Title: RNA-binding protein musashi, putative (PF3D7_0916700), Plasmodium falciparum

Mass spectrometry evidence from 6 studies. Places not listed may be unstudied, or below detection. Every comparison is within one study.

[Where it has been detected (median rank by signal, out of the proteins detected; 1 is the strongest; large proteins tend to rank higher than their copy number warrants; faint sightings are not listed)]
* asexual blood stage (Plasmodium falciparum with Homo sapiens)  no. 270 of 5900 (1 study)
* cultured cells  no. 250 of 3500 (3 studies, 180 to 330)
* gametocytes  no. 340 of 4300 (1 study)
* cultured cells (Plasmodium falciparum with Homo sapiens)  no. 270 of 2500 (1 study)
* stage V gametocytes  no. 1200 of 2300 (1 study)